Liver metabolites in mice after intravenous iron dextran versus saline infusion

Mice received retro-orbital infusions of iron dextran (50 mg iron in total over two weeks) or saline, a model of the iron overload seen in chronically transfused patients. Neither group was irradiated, and livers were extracted in methanol, acetonitrile and water for LC-MS profiling. Injected iron dextran is cleared largely by macrophages of the liver and spleen, so the liver is a main site of iron deposition.

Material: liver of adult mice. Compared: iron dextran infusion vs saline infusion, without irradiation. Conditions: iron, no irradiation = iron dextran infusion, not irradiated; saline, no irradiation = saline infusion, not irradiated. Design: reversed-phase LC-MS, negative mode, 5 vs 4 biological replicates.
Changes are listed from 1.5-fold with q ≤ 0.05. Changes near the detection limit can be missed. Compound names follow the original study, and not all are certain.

Of 95 compounds compared, 6 were higher and 2 lower in “iron, no irradiation” than in “saline, no irradiation”.

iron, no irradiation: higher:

| molecule | fold change | consistent replicates | q |
| --- | --- | --- | --- |
| gamma-Glutamyltaurine | 2.8× | 5/5 | 0.01 |
| Indolepyruvic acid | 2.4× | 5/5 | 0.01 |
| S-Lactoylglutathione | 2.2× | 5/5 | 0.01 |
| S-Glutathionylcysteine | 2× | 5/5 | 0.002 |
| Caproic acid | 1.9× | 5/5 | 0.01 |
| trans-4-Hydroxyproline | 1.8× | 5/5 | 0.02 |

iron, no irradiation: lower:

| compound | fold change | consistent replicates | q |
| --- | --- | --- | --- |
| Pyrophosphate | 1.6× | 5/5 | 0.04 |
| Phosphate | 1.5× | 5/5 | 0.01 |

Several metabolites of the glutathione system rose with iron loading, including gamma-glutamyltaurine, S-lactoylglutathione (made by glyoxalase from methylglyoxal) and the mixed disulfide S-glutathionylcysteine, which fits oxidative and carbonyl stress from excess iron. Inorganic phosphate and pyrophosphate were modestly lower.